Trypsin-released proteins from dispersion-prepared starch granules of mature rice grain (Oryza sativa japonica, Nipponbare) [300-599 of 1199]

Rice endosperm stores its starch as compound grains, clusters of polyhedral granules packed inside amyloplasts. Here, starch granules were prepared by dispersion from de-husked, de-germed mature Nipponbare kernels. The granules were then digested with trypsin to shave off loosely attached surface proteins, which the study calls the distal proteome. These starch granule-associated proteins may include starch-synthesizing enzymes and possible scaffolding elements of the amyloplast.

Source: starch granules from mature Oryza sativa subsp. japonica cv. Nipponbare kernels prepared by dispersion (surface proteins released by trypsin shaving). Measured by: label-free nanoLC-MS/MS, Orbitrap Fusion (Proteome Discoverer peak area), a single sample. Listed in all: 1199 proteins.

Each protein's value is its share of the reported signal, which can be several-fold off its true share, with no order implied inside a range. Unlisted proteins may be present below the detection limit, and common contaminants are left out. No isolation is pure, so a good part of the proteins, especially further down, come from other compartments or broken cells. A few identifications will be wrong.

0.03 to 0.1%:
- ACT2 Actin-2
- ADF2 Actin-depolymerizing factor 2
- ADK-A Adenylate kinase 3
- CATB Catalase isozyme B
- CRO1 Calreticulin
- FRK2 Fructokinase-2
- G6PGH1 6-phosphogluconate dehydrogenase, decarboxylating 1
- ISA2 Isoamylase 2, chloroplastic
- LEA17 Late embryogenesis abundant protein 17
- LOC_Os03g16940 Glyoxalase family protein, expressed
- LOC_Os03g46490 40S ribosomal protein S21, putative, expressed
- MFP Peroxisomal fatty acid beta-oxidation multifunctional protein
- NAP1;2 Nucleosome assembly protein 1;2
- Os01g0303300 Putative stress-inducible membrane pore protein
- Os01g0511100 Os01g0511100 protein
- Os01g0871300 Os01g0871300 protein
- Os01g0958200 Os01g0958200 protein
- Os02g0121100 Cold shock domain protein 1
- Os02g0178400 Protein transport protein Sec61 subunit gamma
- Os02g0218200 Aminopeptidase M1-A
- Os02g0232400 Citrate synthase
- Os02g0235600 Os02g0235600 protein
- Os02g0248800 Glutelin type-B
- Os02g0634900 Proteasome subunit alpha type
- Os02g0717800 Putative 60S ribosomal protein L31
- Os02g0736400 Dihydropyrimidine dehydrogenase
- Os02g0767500 Mitochondrial phosphate transporter
- Os02g0783700 Lysine ketoglutarate reductase/saccharopine dehydrogenase
- Os02g0815500 Alcohol dehydrogenase class-3
- Os03g0141000 60S ribosomal protein L21, putative, expressed
- Os03g0180400 Proteasome subunit alpha type
- Os03g0212700 Mitochondrial processing peptidase beta subunit, mitochondrial, putative, expressed
- Os03g0277300 Heat shock protein 70
- Os03g0337800 Ribosomal protein L19
- Os03g0343500 60S ribosomal protein L22-2, putative, expressed
- Os03g0800700 Thioredoxin H2-2
- Os03g0804800 Os03g0804800 protein
- Os04g0349500 40S ribosomal protein S8
- Os04g0394200 OSJNBa0072K14.5 protein
- Os04g0574200 OSJNBa0019K04.16 protein
- Os05g0103200 Peptidyl-prolyl cis-trans isomerase
- Os05g0453700 Os05g0453700 protein
- Os05g0474600 Os05g0474600 protein
- Os05g0549700 Os05g0549700 protein
- Os06g0196600 3-oxoacyl-[acyl-carrier-protein] synthase
- Os06g0701100 Eukaryotic initiation factor 4A-1
- Os06g0708500 Peptidyl-prolyl cis-trans isomerase
- Os08g0129200 Cold shock domain protein 2
- Os08g0559600 Os08g0559600 protein
- Os09g0467200 Os09g0467200 protein
- Os11g0103900 Protein transport protein Sec61 subunit beta
- Os11g0455800 Serine hydroxymethyltransferase
- Os12g0632700 Malate dehydrogenase, glyoxysomal
- OSJNBa0011P19.5 S-adenosylmethionine synthase
- OSJNBa0039C07.11 OSJNBa0039C07.11 protein
- OSJNBa0075A22.29 3-isopropylmalate dehydrogenase
- OSJNBa0093F16.10 Putative transaldolase
- OsJ_07704 STI1 domain-containing protein
- OsJ_12810 Tubulin beta chain
- OsJ_12967 40S ribosomal protein S15
- OsJ_19780 Nucleoside diphosphate kinase
- OsJ_22175 Ubiquitin-like domain-containing protein
- OsJ_23584 TRASH domain-containing protein
- OsJ_25485 Superoxide dismutase
- OsJ_29066 Mitochondrial outer membrane protein porin 1
- PURA1 Adenylosuccinate synthetase 1, chloroplastic
- PXG Peroxygenase
- RINO1 Inositol-3-phosphate synthase 1
- SC34 Large ribosomal subunit protein uL16z
- SODCC1 Superoxide dismutase [Cu-Zn] 1
- SSIIIA Soluble starch synthase 3a, chloroplastic/amyloplastic
- VDAC2 Mitochondrial outer membrane protein porin 2

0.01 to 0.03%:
- ACC2 Acetyl-CoA carboxylase 2
- AGPL3 Glucose-1-phosphate adenylyltransferase large subunit 3, chloroplastic/amyloplastic
- ALDH5F1 Succinate-semialdehyde dehydrogenase, mitochondrial
- APX4 Probable L-ascorbate peroxidase 4, peroxisomal
- BADH2 Betaine aldehyde dehydrogenase 2
- CPX Oxygen-dependent coproporphyrinogen-III oxidase, chloroplastic
- DAPB1 Probable 4-hydroxy-tetrahydrodipicolinate reductase 1, chloroplastic
- DAPB2 Probable 4-hydroxy-tetrahydrodipicolinate reductase 2, chloroplastic
- FAH Fumarylacetoacetase
- FRK1 Fructokinase-1
- G6PGH2 6-phosphogluconate dehydrogenase, decarboxylating 2, chloroplastic
- GER3 Germin-like protein 8-2
- GF14F 14-3-3-like protein GF14-F
- HSP16.9B 16.9 kDa class I heat shock protein 2
- HSP18.0 18.0 kDa class II heat shock protein
- HSP81-1 Heat shock protein 81-1
- IPK1 Inositol-pentakisphosphate 2-kinase IPK1
- LEA14 Late embryogenesis abundant protein 14
- LYSA Probable diaminopimelate decarboxylase, chloroplastic
- MFT1 Protein MOTHER of FT and TFL1 homolog 1
- MSBP1 Membrane steroid-binding protein 1
- NTF2 Nuclear transport factor 2
- OJ1003_F05.23 ADP,ATP carrier protein
- orf25 ATP synthase protein MI25
- Os01g0100700 Os01g0100700 protein
- Os01g0128400 Os01g0128400 protein
- Os01g0185200 Os01g0185200 protein
- Os01g0191500 Os01g0191500 protein
- Os01g0225600 Os01g0225600 protein
- Os01g0238600 Os01g0238600 protein
- Os01g0328700 Dihydrolipoyl dehydrogenase
- Os01g0356800 Os01g0356800 protein
- Os01g0372700 Os01g0372700 protein
- Os01g0531500 Carboxymethylenebutenolidase-like protein
- Os01g0654500 Isocitrate dehydrogenase
- Os01g0667600 Os01g0667600 protein
- Os01g0715400 alpha-amylase
- Os01g0736900 Reticulon-like protein
- Os01g0743500 Malic enzyme
- Os01g0783500 Os01g0783500 protein
- Os01g0860300 Putative 60S ribosomal protein L10A
- Os01g0865100 Uricase
- Os01g0891300 Os01g0891300 protein
- Os01g0896800 Os01g0896800 protein
- Os01g0962600 Os01g0962600 protein
- Os02g0102900 60 kDa chaperonin beta subunit
- Os02g0131300 ATP synthase
- Os02g0146600 Eukaryotic initiation factor 4A-3
- Os02g0167700 Os02g0167700 protein
- Os02g0171100 Glyceraldehyde-3-phosphate dehydrogenase
- Os02g0175600 Os02g0175600 protein
- Os02g0285300 Os02g0285300 protein
- Os02g0332200 T-complex protein 1 subunit delta
- Os02g0586400 Os02g0586400 protein
- Os02g0621700 Succinate--CoA ligase [ADP-forming] subunit beta, mitochondrial
- Os02g0625500 Os02g0625500 protein
- Os02g0686400 Os02g0686400 protein
- Os02g0718900 ADP,ATP carrier protein, mitochondrial
- Os02g0794700 Leucine aminopeptidase 2, chloroplastic
- Os03g0134300 ATP phosphoribosyltransferase, chloroplastic
- Os03g0143300 Cysteinyl-tRNA synthetase, putative, expressed
- Os03g0151800 Cell division cycle protein 48, putative, expressed
- Os03g0159600 Os03g0159600 protein
- Os03g0189600 Os03g0189600 protein
- Os03g0198400 Os03g0198400 protein
- Os03g0238600 Purple acid phosphatase
- Os03g0297400 Malonyl CoA-acyl carrier protein transacylase containing protein, expressed
- Os03g0298400 26S protease regulatory subunit 4, putative, expressed
- Os03g0300400 Os03g0300400 protein
- Os03g0305600 Mitochondrial import inner membrane translocase subunit Tim17/Tim22/Tim23 family protein, putative, expressed
- Os03g0322500 14 kDa zinc-binding protein, putative, expressed
- Os03g0335300 Os03g0335300 protein
- Os03g0337900 Fumarate hydratase 1, mitochondrial, putative, expressed
- Os03g0381500 Expressed protein
- Os03g0390000 40S ribosomal protein S6
- Os03g0390700 Os03g0390700 protein
- Os03g0610650 Serpin-ZXA
- Os03g0617900 Probable N-acetyl-gamma-glutamyl-phosphate reductase, chloroplastic
- Os03g0822200 Expressed protein
- Os03g0851100 Elongation factor Tu
- Os03g0858100 Os03g0858100 protein
- Os04g0129500 Os04g0129500 protein
- Os04g0270100 Tr-type G domain-containing protein
- Os04g0386700 OSJNBa0044M19.10 protein
- Os04g0431100 GrpE protein homolog
- Os04g0439900 Os04g0439900 protein
- Os04g0445700 3-oxoacyl-[acyl-carrier-protein] synthase
- Os04g0446300 OSJNBa0027P08.20 protein
- OS04G0469500 Os04g0469500 protein
- Os04g0508200 Isocitrate dehydrogenase
- Os04g0605900 Os04g0605900 protein
- Os04g0614700 Uncharacterized protein
- Os04g0677500 Pyruvate kinase
- Os05g0129100 Putative acetylornithine aminotransferase
- Os05g0151200 Os05g0151200 protein
- Os05g0156300 Disulfide-isomerase
- Os05g0163000 Os05g0163000 protein
- Os05g0295800 Lactoylglutathione lyase
- Os05g0302700 Os05g0302700 protein
- Os05g0304400 Guanosine nucleotide diphosphate dissociation inhibitor
- Os05g0331800 Os05g0331800 protein
- Os05g0332000 Os05g0332000 protein
- Os05g0353400 Importin beta 1
- Os05g0429400 Os05g0429400 protein
- Os05g0469600 Pyruvate decarboxylase
- Os05g0496200 Phosphoglycerate kinase
- Os05g0516600 Os05g0516600 protein
- Os05g0543200 Os05g0543200 protein
- Os05g0557200 Os05g0557200 protein
- Os05g0558900 Os05g0558900 protein
- Os05g0569500 Os05g0569500 protein
- Os06g0110100 protein-tyrosine-phosphatase
- Os06g0133800 Putative transketolase
- Os06g0160200 Os06g0160200 protein
- Os06g0172800 Putative seed imbibition protein
- Os06g0256500 Glucose-6-phosphate isomerase
- Os06g0264300 Os06g0264300 protein
- Os06g0473800 Os06g0473800 protein
- Os06g0508700 Uncharacterized protein
- Os06g0646500 Os06g0646500 protein
- Os06g0653900 Os06g0653900 protein
- Os06g0662000 Os06g0662000 protein
- Os07g0160600 GPI-anchored protein-like
- Os07g0164800 Neurofilament triplet M protein-like protein
- Os07g0220050 13 kDa prolamin
- Os07g0262200 Os07g0262200 protein
- Os07g0468100 Os07g0468100 protein
- Os07g0515100 Calcium-dependent protein kinase 19
- Os07g0516200 Os07g0516200 protein
- Os07g0575100 Os07g0575100 protein
- Os07g0577700 Succinate--CoA ligase [ADP-forming] subunit alpha, mitochondrial
- Os07g0617800 Alanine aminotransferase 2
- Os07g0641700 10 kDa chaperonin
- Os07g0657200 Os07g0657200 protein
- Os08g0109300 Probable adenylate kinase 2, chloroplastic
- Os08g0120500 Os08g0120500 protein
- Os08g0127900 Os08g0127900 protein
- Os08g0139200 Os08g0139200 protein
- Os08g0150800 Os08g0150800 protein
- Os08g0152800 Os08g0152800 protein
- Os08g0191100 Putative aconitate hydratase, cytoplasmic
- Os08g0282400 Os08g0282400 protein
- Os08g0345700 Pyrophosphate--fructose 6-phosphate 1-phosphotransferase subunit alpha
- Os08g0398700 Aminopeptidase M1-B
- Os08g0478200 ATP synthase subunit d, mitochondrial
- Os08g0524000 Os08g0524000 protein
- Os08g0532900 Coated vesicle membrane protein-like
- Os08g0548900 Proteasome subunit alpha type-7-A
- Os09g0115400 Polyadenylate-binding protein
- Os09g0252100 Os09g0252100 protein
- Os09g0503400 Os09g0503400 protein
- Os09g0509200 Pyruvate dehydrogenase E1 component subunit beta-2, mitochondrial
- Os09g0529900 Os09g0529900 protein
- Os09g0542200 Os09g0542200 protein
- Os09g0548300 Protein DETOXIFICATION
- Os10g0182000 Alanine--tRNA ligase
- Os10g0320400 ATP synthase gamma chain, mitochondrial, putative, expressed
- Os10g0442600 Cell division cycle protein 48, putative, expressed
- Os10g0462900 Chaperonin CPN60-1, mitochondrial, putative, expressed
- Os10g0465800 60S ribosomal protein L21, putative, expressed
- Os10g0569200 Eukaryotic translation initiation factor 3 subunit B
- Os11g0168200 60S ribosomal protein L3, putative, expressed
- Os11g0256000 Acetolactate synthase small subunit, putative, expressed
- Os11g0433500
- Os11g0546000 Os11g0546000 protein
- Os12g0210800 Putative 2-dehydro-3-deoxyphosphooctonate aldolase
- Os12g0478100 ABA-responsive protein, putative, expressed
- Os12g0538900 Os12g0538900 protein
- Os12g0548300 Nucleoside diphosphate kinase
- Os12g0568800 Importin-beta N-terminal domain containing protein, expressed
- Os12g0578200 Chorismate mutase
- Os12g0615400 2-methyl-6-phytyl-1,4-hydroquinone methyltransferase 2, chloroplastic
- OSJNAa0034B05.11 Expressed protein
- OSJNBa0014K14.17 OSJNBa0014K14.17 protein
- OSJNBa0091D06.13 OSJNBa0091D06.13 protein
- OSJNBb0092C08.31 Putative glutamate/malate translocator
- OsJ_02311 Protein ROOT HAIR DEFECTIVE 3 homolog
- OsJ_02582 Uncharacterized protein
- OsJ_03983 40S ribosomal protein S23
- OsJ_05293 CUE domain-containing protein
- OsJ_07472 ACT domain-containing protein
- OsJ_08480 4-hydroxy-4-methyl-2-oxoglutarate aldolase
- OsJ_08986 oligopeptidase A
- OsJ_10548 4-coumarate--CoA ligase
- OsJ_11579 Lysine--tRNA ligase
- OsJ_13139 ADF-H domain-containing protein
- OsJ_13328 Water stress and hypersensitive response domain-containing protein
- OsJ_15076 Prohibitin
- OsJ_15114 indole-3-glycerol-phosphate synthase
- OsJ_15338 Eukaryotic initiation factor iso-4F subunit p82
- OsJ_16990 glutamate--cysteine ligase
- OsJ_17186 H(+)-exporting diphosphatase
- OsJ_17511 Uncharacterized protein
- OsJ_18278 Uncharacterized protein
- OsJ_19186 Proline iminopeptidase
- OsJ_20167 Proteasome subunit beta type
- OsJ_22757 Uncharacterized protein
- OsJ_23002 succinate dehydrogenase
- OsJ_23425 Uncharacterized protein
- OsJ_26310 Aconitate hydratase
- OsJ_27954 Uncharacterized protein
- OsJ_28006 Peptidylprolyl isomerase
- OsJ_28642 enoyl-[acyl-carrier-protein] reductase (NADH)
- OsJ_29787 Uncharacterized protein
- OsJ_30005 Proteasome subunit beta
- OsJ_31650 Uncharacterized protein
- OsJ_32170 Cytochrome b5 heme-binding domain-containing protein
- OsJ_32502 Uncharacterized protein
- OsJ_33853 C3H1-type domain-containing protein
- OsJ_34550 1-acylglycerol-3-phosphate O-acyltransferase
- OsJ_36817 Sulfurtransferase
- Ozsa8264 Putative importin-alpha re-exporter
- P0425G02.25 p0432B10.9 protein
- PAE1 Proteasome subunit alpha type-5
- PAF1 Proteasome subunit alpha type-1
- PARP3 Protein ADP-ribosyltransferase PARP3
- PMM Phosphomannomutase
- PRXIIE-1 Peroxiredoxin-2E-1, chloroplastic
- RIC2 Ras-related protein RIC2
- ROMT-17 Tricin synthase 2
- RPL18A Large ribosomal subunit protein eL20
- RPS7 Small ribosomal subunit protein eS7
- RPS8 Small ribosomal subunit protein eS8
- SUS1 Sucrose synthase 1
- TBP1 26S proteasome regulatory subunit 6A homolog
- UGD3 UDP-glucose 6-dehydrogenase 3
- VDAC3 Mitochondrial outer membrane protein porin 3
- VLN5 Villin-5